**GLRX3 – Glutaredoxin 3 in Sus scrofa**

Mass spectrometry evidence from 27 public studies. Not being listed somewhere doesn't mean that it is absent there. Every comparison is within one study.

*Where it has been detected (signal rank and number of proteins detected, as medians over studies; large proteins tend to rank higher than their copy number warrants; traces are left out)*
* pancreatic ductal organoids [no. 470 of 8300 (1 study)]
* IPEC-J2 cells [no. 270 of 2000 (1 study)]
* IPEC-J2 cells (Sus scrofa with Salmonella enterica) [no. 290 of 2100 (1 study)]
* duodenum [no. 430 of 3500 (1 study)]
* jejunum [no. 440 of 3500 (1 study)]
* ileum [no. 540 of 3300 (1 study)]
* cecum [no. 580 of 3500 (1 study)]
* liver [no. 780 of 5600 (1 study)]
* pituitary gland [no. 840 of 6400 (1 study)]
* granulosa cells [no. 690 of 4300 (1 study)]
* longissimus dorsi muscle [no. 770 of 5100 (1 study)]
* distal colon [no. 610 of 3200 (1 study)]
* stomach pylorus [no. 600 of 3000 (1 study)]
* skeletal muscle [no. 510 of 1900 (2 studies, 450 to 570)]
* peripheral blood mononuclear cells [no. 660 of 2800 (1 study)]
* cerebral cortex [no. 870 of 4600 (1 study)]
* right atrium [no. 950 of 5200 (1 study)]
* oocytes [no. 550 of 1700 (1 study)]
* left atrium [no. 960 of 5200 (1 study)]
* right ventricle [no. 970 of 5000 (1 study)]
* proximal colon [no. 840 of 3500 (1 study)]
* left ventricle [no. 1000 of 5000 (1 study)]
* endometrium [no. 1100 of 5100 (1 study)]
* airway leukocytes [no. 790 of 2400 (1 study)]
* heart [no. 850 of 2400 (1 study)]
* lung [no. 1200 of 4600 (1 study)]
* caudate nucleus [no. 1300 of 5100 (1 study)]
* fermented sausage (Sus scrofa with Lactococcus lactis) [no. 820 of 1900 (1 study)]
* pancreas [no. 1500 of 6500 (2 studies, 1300 to 1700)]
* jejunum (Sus scrofa domesticus with Porcine epidemic diarrhea virus) [no. 670 of 1300 (1 study)]
* heart left ventricle [no. 700 of 1300 (1 study)]
* lung lower lobe [no. 1100 of 3200 (1 study)]
* jejunum [no. 740 of 1300 (1 study)]
* lung [no. 1300 of 4200 (2 studies, 1100 to 1500)]
* lung upper lobe [no. 1100 of 2900 (1 study)]
* stomach fundus [no. 1300 of 2400 (1 study)]
* anterior pituitary cells [no. 2300 of 6400 (1 study)]
* breast [no. 1400 of 2200 (1 study)]
* kidney [no. 1900 of 3300 (1 study)]

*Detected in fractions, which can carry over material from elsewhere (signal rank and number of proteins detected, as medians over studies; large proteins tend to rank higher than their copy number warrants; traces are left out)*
* seminal plasma, extracellular vesicles [no. 370 of 1800 (1 study)]

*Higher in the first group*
* 6 months vs 0 months old, large-body Lijiang pigs, in longissimus dorsi muscle of large-body Lijiang pigs: 1.5× (n=3)